**Protein abundance in human A549 lung carcinoma cells transfected with control siRNA (1 to 364 of 3284)**

A549 is a widely used lung adenocarcinoma cell line. These cells received a non-targeting control siRNA and were not irradiated, and whole-cell lysates were analysed by label-free proteomics. They serve as the baseline for a study of peroxiredoxin 6 knockdown and ionizing radiation.

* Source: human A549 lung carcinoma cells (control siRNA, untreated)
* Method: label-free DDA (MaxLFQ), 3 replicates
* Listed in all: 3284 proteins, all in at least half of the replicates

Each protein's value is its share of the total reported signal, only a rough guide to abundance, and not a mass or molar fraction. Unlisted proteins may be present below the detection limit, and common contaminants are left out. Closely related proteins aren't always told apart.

rank	symbol	name	amount (%)
1	ACTB	Actin, cytoplasmic 1	6.4
2	GAPDH	Glyceraldehyde-3-phosphate dehydrogenase	2.1
3	H2AZ1	Histone H2A.Z	1.9
4	H2BC13	Histone H2B type 1-L	1.7
5	ALDH1A1	Aldehyde dehydrogenase 1A1	1.6
6	H2AC11	Histone H2A type 1	1.5
7	EEF1A1	Elongation factor 1-alpha 1	1.1
8	ANXA2	Annexin A2	1.1
9	H4C1	Histone H4	1.1
10	KRT8	Keratin, type II cytoskeletal 8	0.96
11	PKM	Pyruvate kinase PKM	0.83
12	ENO1	Alpha-enolase	0.83
13	TUBA1C	Tubulin alpha-1C chain	0.8
14	KRT18	Keratin, type I cytoskeletal 18	0.8
15	TMSB4X	Thymosin beta-4	0.76
16	S100A6	Protein S100-A6	0.76
17	PPIA	Peptidyl-prolyl cis-trans isomerase A	0.76
18	AKR1B10	Aldo-keto reductase family 1 member B10	0.75
19	HSP90AA1	Heat shock protein HSP 90-alpha	0.75
20	PFN1	Profilin-1	0.75
21	ANXA1	Annexin A1	0.73
22	LDHA	L-lactate dehydrogenase A chain	0.73
23	AKR1C3	Aldo-keto reductase family 1 member C3	0.69
24	H3-7	Histone H3-7	0.68
25	AKR1C2	Aldo-keto reductase family 1 member C2	0.67
26	H2AX	Histone H2AX	0.58
27	TMSB10	Thymosin beta-10	0.56
28	HSPA8	Heat shock cognate 71 kDa protein	0.54
29	TXN	Thioredoxin	0.52
30	TUBB	Tubulin beta chain	0.48
31	PRDX1	Peroxiredoxin-1	0.46
32	TUBB3	Tubulin beta-3 chain	0.46
33	H1-4	Histone H1.4	0.42
34	CFL1	Cofilin-1	0.42
35	G6PD	Glucose-6-phosphate 1-dehydrogenase	0.41
36	S100A10	Protein S100-A10	0.41
37	ALDOA	Fructose-bisphosphate aldolase A	0.4
38	HSPE1	10 kDa heat shock protein, mitochondrial	0.4
39	HSPB1	Heat shock protein beta-1	0.4
40	HSPD1	60 kDa heat shock protein, mitochondrial	0.39
41	HSP90AB1	Heat shock protein HSP 90-beta	0.38
42	NPM1	Nucleophosmin	0.38
43	NQO1	NAD(P)H dehydrogenase [quinone] 1	0.36
44	TKT	Transketolase	0.36
45	TPI1	Triosephosphate isomerase	0.35
46	YWHAE	14-3-3 protein epsilon	0.34
47	HNRNPA2B1	Heterogeneous nuclear ribonucleoproteins A2/B1	0.34
48	H2BC20P	Putative histone H2B type 2-C	0.33
49	H3-3A	Histone H3.3	0.33
50	NME2	Nucleoside diphosphate kinase B	0.33
51	MIF	Macrophage migration inhibitory factor	0.33
52	ACTN4	Alpha-actinin-4	0.33
53	GSTP1	Glutathione S-transferase P	0.32
54	VIM	Vimentin	0.31
55	RPLP2	Large ribosomal subunit protein P2	0.29
56	TPM4	Tropomyosin alpha-4 chain	0.29
57	PGD	6-phosphogluconate dehydrogenase, decarboxylating	0.27
58	TALDO1	Transaldolase	0.26
59	PGK1	Phosphoglycerate kinase 1	0.26
60	AKR1B1	Aldo-keto reductase family 1 member B1	0.24
61	RPLP1	Large ribosomal subunit protein P1	0.24
62	TUBA4A	Tubulin alpha-4A chain	0.24
63	NCL	Nucleolin	0.24
64	LDHB	L-lactate dehydrogenase B chain	0.24
65	ALDOC	Fructose-bisphosphate aldolase C	0.23
66	RPS12	Small ribosomal subunit protein eS12	0.22
67	MAP1B	Microtubule-associated protein 1B	0.22
68	UCHL1	Ubiquitin carboxyl-terminal hydrolase isozyme L1	0.21
69	S100A4	Protein S100-A4	0.21
70	MSN	Moesin	0.21
71	YWHAZ	14-3-3 protein zeta/delta	0.21
72	PTMA	Prothymosin alpha	0.21
73	HNRNPC	Heterogeneous nuclear ribonucleoproteins C1/C2	0.21
74	TUBB4B	Tubulin beta-4B chain	0.2
75	S100A11	Protein S100-A11	0.2
76	UGDH	UDP-glucose 6-dehydrogenase	0.2
77	HNRNPA1	Heterogeneous nuclear ribonucleoprotein A1	0.2
78	C1QBP	Complement component 1 Q subcomponent-binding protein, mitochondrial	0.19
79	FLNB	Filamin-B	0.19
80	EEF2	Elongation factor 2	0.18
81	TGM2	Protein-glutamine gamma-glutamyltransferase 2	0.18
82	SLC3A2	Amino acid transporter heavy chain SLC3A2	0.18
83	FLNA	Filamin-A	0.18
84	RPSA	Small ribosomal subunit protein uS2	0.18
85	TAGLN2	Transgelin-2	0.17
86	YWHAG	14-3-3 protein gamma	0.17
87	EIF4A1	Eukaryotic initiation factor 4A-I	0.17
88	HSPA5	Endoplasmic reticulum chaperone BiP	0.17
89	RAN	GTP-binding nuclear protein Ran	0.17
90	EIF5A	Eukaryotic translation initiation factor 5A-1	0.16
91	MDH2	Malate dehydrogenase, mitochondrial	0.16
92	CANX	Calnexin	0.16
93	SRSF3	Serine/arginine-rich splicing factor 3	0.16
94	PGAM1	Phosphoglycerate mutase 1	0.16
95	GPI	Glucose-6-phosphate isomerase	0.16
96	RPS27A	Ubiquitin-ribosomal protein eS31 fusion protein	0.16
97	KRT7	Keratin, type II cytoskeletal 7	0.15
98	BASP1	Brain acid soluble protein 1	0.15
99	HNRNPU	Heterogeneous nuclear ribonucleoprotein U	0.15
100	PPIB	Peptidyl-prolyl cis-trans isomerase B	0.15
101	HNRNPK	Heterogeneous nuclear ribonucleoprotein K	0.15
102	SLC25A5	ADP/ATP translocase 2	0.15
103	MYL6	Myosin light polypeptide 6	0.15
104	EEF1G	Elongation factor 1-gamma	0.14
105	ATP5F1B	ATP synthase F(1) complex subunit beta, mitochondrial	0.14
106	HSPA1A	Heat shock 70 kDa protein 1A	0.14
107	HNRNPH1	Heterogeneous nuclear ribonucleoprotein H	0.14
108	RPLP0	Large ribosomal subunit protein uL10	0.14
109	RPS5	Small ribosomal subunit protein uS7	0.14
110	RPS28	Small ribosomal subunit protein eS28	0.13
111	CRIP1	Cysteine-rich protein 1	0.13
112	YWHAQ	14-3-3 protein theta	0.13
113	PTMS	Parathymosin	0.13
114	FKBP1A	Peptidyl-prolyl cis-trans isomerase FKBP1A	0.13
115	RPL31	Large ribosomal subunit protein eL31	0.13
116	PSMD11	26S proteasome non-ATPase regulatory subunit 11	0.13
117	EEF1D	Elongation factor 1-delta	0.13
118	CALM1	Calmodulin-1	0.13
119	ASPH	Aspartyl/asparaginyl beta-hydroxylase	0.12
120	RPS20	Small ribosomal subunit protein uS10	0.12
121	RPL23A	Large ribosomal subunit protein uL23	0.12
122	RPS2	Small ribosomal subunit protein uS5	0.12
123	RPS25	Small ribosomal subunit protein eS25	0.12
124	HMGB1	High mobility group protein B1	0.12
125	RPL26	Large ribosomal subunit protein uL24	0.12
126	ELP1	Elongator complex protein 1	0.12
127	SOD1	Superoxide dismutase [Cu-Zn]	0.12
128	CYB5B	Cytochrome b5 type B	0.11
129	ACLY	ATP-citrate synthase	0.11
130	DBI	Acyl-CoA-binding protein	0.11
131	HSPA9	Stress-70 protein, mitochondrial	0.11
132	HINT1	Adenosine 5'-monophosphoramidase HINT1	0.11
133	MARCKS	Myristoylated alanine-rich C-kinase substrate	0.11
134	MGST1	Microsomal glutathione S-transferase 1	0.11
135	P4HB	Protein disulfide-isomerase	0.11
136	H1-5	Histone H1.5	0.11
137	LGALS1	Galectin-1	0.11
138	RPS19	Small ribosomal subunit protein eS19	0.11
139	PCBP1	Poly(rC)-binding protein 1	0.11
140	RPS3A	Small ribosomal subunit protein eS1	0.11
141	RPS14	Small ribosomal subunit protein uS11	0.11
142	HSP90B1	Endoplasmin	0.11
143	SET	Protein SET	0.11
144	RPS18	Small ribosomal subunit protein uS13	0.11
145	NAP1L1	Nucleosome assembly protein 1-like 1	0.11
146	MYH9	Myosin-9	0.1
147	CALR	Calreticulin	0.1
148	PEBP1	Phosphatidylethanolamine-binding protein 1	0.1
149	RPS6	Small ribosomal subunit protein eS6	0.1
150	ARHGDIA	Rho GDP-dissociation inhibitor 1	0.1
151	RPL5	Large ribosomal subunit protein uL18	0.1
152	PDIA3	Protein disulfide-isomerase A3	0.1
153	PTGES3	Prostaglandin E synthase 3	0.1
154	ATP5F1A	ATP synthase F(1) complex subunit alpha, mitochondrial	0.1
155	RPL12	Large ribosomal subunit protein uL11	0.1
156	DSTN	Destrin	0.1
157	RPL10A	Large ribosomal subunit protein uL1	0.099
158	PDIA6	Protein disulfide-isomerase A6	0.099
159	RPS4X	Small ribosomal subunit protein eS4, X isoform	0.096
160	XRCC6	X-ray repair cross-complementing protein 6	0.096
161	RPS29	Small ribosomal subunit protein uS14	0.095
162	RPS3	Small ribosomal subunit protein uS3	0.095
163	VDAC1	Non-selective voltage-gated ion channel VDAC1	0.095
164	DPYSL2	Dihydropyrimidinase-related protein 2	0.094
165	CLIC1	Chloride intracellular channel protein 1	0.094
166	MAP4	Microtubule-associated protein 4	0.094
167	LASP1	LIM and SH3 domain protein 1	0.093
168	RPL4	Large ribosomal subunit protein uL4	0.093
169	RPL11	Large ribosomal subunit protein uL5	0.093
170	RPL3	Large ribosomal subunit protein uL3	0.092
171	FUS	RNA-binding protein FUS	0.091
172	CAPNS1	Calpain small subunit 1	0.091
173	VCP	Transitional endoplasmic reticulum ATPase	0.091
174	ALDH3A1	Aldehyde dehydrogenase, dimeric NADP-preferring	0.09
175	RACK1	Small ribosomal subunit protein RACK1	0.09
176	PLS3	Plastin-3	0.09
177	CLTC	Clathrin heavy chain 1	0.09
178	ANXA5	Annexin A5	0.089
179	LMNA	Prelamin-A/C	0.089
180	RPL23	Large ribosomal subunit protein uL14	0.088
181	HNRNPD	Heterogeneous nuclear ribonucleoprotein D0	0.088
182	RPL29	Large ribosomal subunit protein eL29	0.087
183	RPL6	Large ribosomal subunit protein eL6	0.086
184	PRDX6	Peroxiredoxin-6	0.086
185	FASN	Fatty acid synthase	0.086
186	SLC25A3	Solute carrier family 25 member 3	0.086
187	ACTBL2	Beta-actin-like protein 2	0.085
188	PARK7	Parkinson disease protein 7	0.085
189	PRDX3	Thioredoxin-dependent peroxide reductase, mitochondrial	0.085
190	ACTG1	Actin, cytoplasmic 2	0.084
191	TPT1	Translationally-controlled tumor protein	0.083
192	ANXA4	Annexin A4	0.083
193	ITGB1	Integrin beta-1	0.082
194	MT2A	Metallothionein-2	0.082
195	CSE1L	Exportin-2	0.081
196	STIP1	Stress-induced-phosphoprotein 1	0.081
197	SUMO2	Small ubiquitin-related modifier 2	0.081
198	JPT1	Jupiter microtubule associated homolog 1	0.08
199	RAB1A	Ras-related protein Rab-1A	0.08
200	RPL7A	Large ribosomal subunit protein eL8	0.079
201	NACA	Nascent polypeptide-associated complex subunit alpha, muscle-specific form	0.079
202	RPS7	Small ribosomal subunit protein eS7	0.079
203	ACTN1	Alpha-actinin-1	0.078
204	RPL27A	Large ribosomal subunit protein uL15	0.078
205	SRSF1	Serine/arginine-rich splicing factor 1	0.078
206	RPL13	Large ribosomal subunit protein eL13	0.078
207	SRSF7	Serine/arginine-rich splicing factor 7	0.077
208	RPL18	Large ribosomal subunit protein eL18	0.076
209	AHNAK	Neuroblast differentiation-associated protein AHNAK	0.075
210	RPL9	Large ribosomal subunit protein uL6	0.075
211	SQSTM1	Sequestosome-1	0.075
212	RHOA	Transforming protein RhoA	0.074
213	NAP1L4	Nucleosome assembly protein 1-like 4	0.074
214	CSRP1	Cysteine and glycine-rich protein 1	0.074
215	PLEC	Plectin	0.073
216	GDI2	Rab GDP dissociation inhibitor beta	0.073
217	RAB8A	Ras-related protein Rab-8A	0.073
218	CCT3	T-complex protein 1 subunit gamma	0.072
219	PHB1	Prohibitin 1	0.072
220	ETFA	Electron transfer flavoprotein subunit alpha, mitochondrial	0.072
221	RTN4	Reticulon-4	0.072
222	RBBP7	Histone-binding protein RBBP7	0.072
223	RPL32	Large ribosomal subunit protein eL32	0.071
224	AKR1C1	Aldo-keto reductase family 1 member C1	0.071
225	RPS13	Small ribosomal subunit protein uS15	0.071
226	PCNA	Proliferating cell nuclear antigen	0.071
227	RPS8	Small ribosomal subunit protein eS8	0.07
228	MYL12B	Myosin regulatory light chain 12B	0.07
229	RPL8	Large ribosomal subunit protein uL2	0.07
230	RAB6A	Ras-related protein Rab-6A	0.07
231	EEF1B2	Elongation factor 1-beta	0.069
232	FSCN1	Fascin	0.069
233	DYNLL1	Dynein light chain 1, cytoplasmic	0.069
234	COX4I1	Cytochrome c oxidase subunit 4 isoform 1, mitochondrial	0.069
235	TNPO1	Transportin-1	0.069
236	HNRNPAB	Heterogeneous nuclear ribonucleoprotein A/B	0.069
237	RPL14	Large ribosomal subunit protein eL14	0.069
238	RPS15A	Small ribosomal subunit protein uS8	0.068
239	RPL27	Large ribosomal subunit protein eL27	0.068
240	AHCY	Adenosylhomocysteinase	0.068
241	RPS11	Small ribosomal subunit protein uS17	0.068
242	RPL22	Large ribosomal subunit protein eL22	0.068
243	RPS26	Small ribosomal subunit protein eS26	0.067
244	PRDX5	Peroxiredoxin-5, mitochondrial	0.067
245	EZR	Ezrin	0.067
246	HNRNPM	Heterogeneous nuclear ribonucleoprotein M	0.066
247	YBX1	Y-box-binding protein 1	0.066
248	CCT8	T-complex protein 1 subunit theta	0.065
249	HNRNPA3	Heterogeneous nuclear ribonucleoprotein A3	0.065
250	H1-2	Histone H1.2	0.065
251	RPS10	Small ribosomal subunit protein eS10	0.065
252	EIF4H	Eukaryotic translation initiation factor 4H	0.065
253	CCT4	T-complex protein 1 subunit delta	0.065
254	MATR3	Matrin-3	0.065
255	AHSA1	Activator of 90 kDa heat shock protein ATPase homolog 1	0.064
256	CYCS	Cytochrome c	0.064
257	NUTF2	Nuclear transport factor 2	0.064
258	HNRNPF	Heterogeneous nuclear ribonucleoprotein F	0.064
259	RPS16	Small ribosomal subunit protein uS9	0.064
260	PON2	Serum paraoxonase/arylesterase 2	0.063
261	KPNB1	Importin subunit beta-1	0.062
262	MDH1	Malate dehydrogenase, cytoplasmic	0.062
263	PSAP	Prosaposin	0.062
264	CCT2	T-complex protein 1 subunit beta	0.062
265	TBCA	Tubulin-specific chaperone A	0.062
266	TXNRD1	Thioredoxin reductase 1, cytoplasmic	0.062
267	RAB10	Ras-related protein Rab-10	0.062
268	RPL19	Large ribosomal subunit protein eL19	0.062
269	COX5A	Cytochrome c oxidase subunit 5A, mitochondrial	0.061
270	RPL36	Large ribosomal subunit protein eL36	0.061
271	SFPQ	Splicing factor, proline- and glutamine-rich	0.061
272	CD44	CD44 antigen	0.061
273	ANP32A	Acidic leucine-rich nuclear phosphoprotein 32 family member A	0.061
274	RPL7	Large ribosomal subunit protein uL30	0.06
275	GCLC	Glutamate--cysteine ligase catalytic subunit	0.06
276	PCBP2	Poly(rC)-binding protein 2	0.06
277	PSMA1	Proteasome subunit alpha type-1	0.06
278	SRSF2	Serine/arginine-rich splicing factor 2	0.06
279	SYNCRIP	Heterogeneous nuclear ribonucleoprotein Q	0.06
280	PTBP1	Polypyrimidine tract-binding protein 1	0.06
281	GANAB	Neutral alpha-glucosidase AB	0.059
282	RPL30	Large ribosomal subunit protein eL30	0.059
283	AGR2	Anterior gradient protein 2 homolog	0.058
284	RAB11B	Ras-related protein Rab-11B	0.058
285	RPL38	Large ribosomal subunit protein eL38	0.058
286	GSR	Glutathione reductase, mitochondrial	0.058
287	RPS27L	Ribosomal protein eS27-like	0.058
288	IDH1	Isocitrate dehydrogenase [NADP] cytoplasmic	0.058
289	RPS15	Small ribosomal subunit protein uS19	0.057
290	PHB2	Prohibitin-2	0.057
291	RPL17	Large ribosomal subunit protein uL22	0.057
292	RPL15	Large ribosomal subunit protein eL15	0.057
293	DHX9	ATP-dependent RNA helicase A	0.056
294	PGRMC1	Membrane-associated progesterone receptor component 1	0.056
295	RPS9	Small ribosomal subunit protein uS4	0.056
296	DDX5	Probable ATP-dependent RNA helicase DDX5	0.056
297	FABP5	Fatty acid-binding protein 5	0.056
298	RPS17	Small ribosomal subunit protein eS17	0.056
299	AK1	Adenylate kinase isoenzyme 1	0.055
300	ATP5PD	ATP synthase peripheral stalk subunit d, mitochondrial	0.055
301	HMGA1	High mobility group protein HMG-I/HMG-Y	0.054
302	YWHAB	14-3-3 protein beta/alpha	0.054
303	ERH	Enhancer of rudimentary homolog	0.054
304	BTF3	Transcription factor BTF3	0.054
305	ALDH3B1	Aldehyde dehydrogenase family 3 member B1	0.054
306	CCT7	T-complex protein 1 subunit eta	0.054
307	TRIM28	Transcription intermediary factor 1-beta	0.053
308	XRCC5	X-ray repair cross-complementing protein 5	0.053
309	RANBP1	Ran-specific GTPase-activating protein	0.053
310	CSTB	Cystatin-B	0.053
311	TPM1	Tropomyosin alpha-1 chain	0.053
312	PA2G4	Proliferation-associated protein 2G4	0.053
313	BLVRB	Flavin reductase (NADPH)	0.053
314	FKBP3	Peptidyl-prolyl cis-trans isomerase FKBP3	0.053
315	CBR1	Carbonyl reductase [NADPH] 1	0.052
316	ILF2	Interleukin enhancer-binding factor 2	0.052
317	IMUP	Immortalization up-regulated protein	0.052
318	SNRPD2	Small nuclear ribonucleoprotein Sm D2	0.052
319	PDIA4	Protein disulfide-isomerase A4	0.052
320	SERPINH1	Serpin H1	0.052
321	LRRC59	Leucine-rich repeat-containing protein 59	0.052
322	UBE2L3	Ubiquitin-conjugating enzyme E2 L3	0.051
323	PPP2R1A	Serine/threonine-protein phosphatase 2A 65 kDa regulatory subunit A alpha isoform	0.051
324	CDC42	Cell division control protein 42 homolog	0.051
325	FAU	Ubiquitin-like FUBI-ribosomal protein eS30 fusion protein	0.051
326	UBE2N	Ubiquitin-conjugating enzyme E2 N	0.051
327	RARS1	Arginine--tRNA ligase, cytoplasmic	0.05
328	GOT2	Aspartate aminotransferase, mitochondrial	0.05
329	CLTA	Clathrin light chain A	0.05
330	ECH1	Delta(3,5)-Delta(2,4)-dienoyl-CoA isomerase, mitochondrial	0.05
331	PABPC1	Polyadenylate-binding protein 1	0.05
332	HDGF	Hepatoma-derived growth factor	0.05
333	VDAC2	Non-selective voltage-gated ion channel VDAC2	0.049
334	CCT5	T-complex protein 1 subunit epsilon	0.049
335	HNRNPL	Heterogeneous nuclear ribonucleoprotein L	0.049
336	DNAJA1	DnaJ homolog subfamily A member 1	0.049
337	CNBP	CCHC-type zinc finger nucleic acid binding protein	0.049
338	SLC7A5	Large neutral amino acids transporter small subunit 1	0.049
339	SPTAN1	Spectrin alpha chain, non-erythrocytic 1	0.049
340	NONO	Non-POU domain-containing octamer-binding protein	0.048
341	HSPA4	Heat shock 70 kDa protein 4	0.048
342	RPL24	Large ribosomal subunit protein eL24	0.048
343	RPS23	Small ribosomal subunit protein uS12	0.048
344	TUFM	Elongation factor Tu, mitochondrial	0.048
345	PDCD5	Programmed cell death protein 5	0.048
346	PFKP	ATP-dependent 6-phosphofructokinase, platelet type	0.048
347	TPD52L2	Tumor protein D54	0.048
348	UBA1	Ubiquitin-like modifier-activating enzyme 1	0.048
349	KPNA2	Importin subunit alpha-1	0.048
350	PRMT1	Protein arginine N-methyltransferase 1	0.048
351	ATP2A2	Sarcoplasmic/endoplasmic reticulum calcium ATPase 2	0.048
352	SUB1	Activated RNA polymerase II transcriptional coactivator p15	0.047
353	AARS1	Alanine--tRNA ligase, cytoplasmic	0.047
354	RDX	Radixin	0.047
355	GLS	Glutaminase kidney isoform, mitochondrial	0.047
356	RPL10	Large ribosomal subunit protein uL16	0.047
357	COX5B	Cytochrome c oxidase subunit 5B, mitochondrial	0.047
358	SERBP1	SERPINE1 mRNA-binding protein 1	0.047
359	RCN1	Reticulocalbin-1	0.047
360	CAV1	Caveolin-1	0.047
361	TUBB2B	Tubulin beta-2B chain	0.046
362	RPS24	Small ribosomal subunit protein eS24	0.046
363	PSMD1	26S proteasome non-ATPase regulatory subunit 1	0.046
364	APRT	Adenine phosphoribosyltransferase	0.046

Besides cytoskeletal, glycolytic and histone proteins, the top ranks hold several NRF2-driven detoxification enzymes: AKR1B10, AKR1C2, AKR1C3, NQO1, G6PD and thioredoxin. This fits the known KEAP1 mutation in A549, which keeps NRF2 constitutively active. Values are each protein's share of the total measured signal, not absolute amounts.